## serC – Phosphoserine aminotransferase, Bordetella pertussis [Q7VZG4]

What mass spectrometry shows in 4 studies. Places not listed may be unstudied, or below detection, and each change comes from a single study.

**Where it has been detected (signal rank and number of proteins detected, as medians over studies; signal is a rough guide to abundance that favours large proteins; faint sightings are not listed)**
• cultured cells; #430 of 1500 (3 studies, 430 to 1300)

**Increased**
• hfq deletion vs wild type, both in iron-depleted medium, in Bordetella pertussis Tohama I cultured in Steiner-Scholte medium: 2.6× (n=4)
• iron-depleted vs iron-replete medium, wild type, in Bordetella pertussis Tohama I cultured in Steiner-Scholte medium: 1.8× (n=4)
• iron-depleted vs iron-replete medium, hfq mutant, in Bordetella pertussis Tohama I cultured in Steiner-Scholte medium: 4.1× (n=4)